Title: Rattus norvegicus Ddx51 (ATP-dependent RNA helicase)

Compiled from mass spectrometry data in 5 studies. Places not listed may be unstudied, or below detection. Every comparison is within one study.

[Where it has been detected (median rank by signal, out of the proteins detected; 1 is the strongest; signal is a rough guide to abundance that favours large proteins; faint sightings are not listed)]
  heart primordium: rank 2500 of 7200 (1 study)
  R28 cells: rank 2100 of 4200 (1 study)
  INS-1E cells: rank 3600 of 10000 (1 study)
  primitive heart tube: rank 3200 of 7100 (1 study)
  kidney tubules: rank 3400 of 5900 (1 study)

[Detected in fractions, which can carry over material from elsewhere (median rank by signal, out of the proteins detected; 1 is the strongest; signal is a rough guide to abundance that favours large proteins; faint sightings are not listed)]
  INS-1E cells, nucleus: rank 660 of 9300 (1 study)

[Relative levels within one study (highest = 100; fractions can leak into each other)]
  fractions of INS-1E cells: nucleus 100, whole 7, membranes 6, cytoplasm 2

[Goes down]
  3 days of differentiation vs undifferentiated myoblasts [membrane-enriched fraction of rat L6 myoblast cell line differentiated into myotubes]: 1.3x (n=3)
  7-day myotubes vs undifferentiated myoblasts [membrane-enriched fraction of rat L6 myoblast cell line differentiated into myotubes]: 1.5x (n=3)

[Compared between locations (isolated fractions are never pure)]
  cytoplasm vs total lysate [Rattus norvegicus INS-1E cells]: 4.5x lower (n=3)
  nucleus vs total lysate [Rattus norvegicus INS-1E cells]: 14x higher (n=3)